APZ42_015740 Eukaryotic translation initiation factor 4H in Daphnia magna

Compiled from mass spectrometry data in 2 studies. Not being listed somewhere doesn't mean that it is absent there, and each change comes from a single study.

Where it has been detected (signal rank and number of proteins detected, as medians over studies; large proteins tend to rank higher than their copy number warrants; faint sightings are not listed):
• whole body | no. 690 of 4400 (1 study)
• gut | no. 780 of 5000 (1 study)
• whole organism | no. 700 of 2300 (1 study)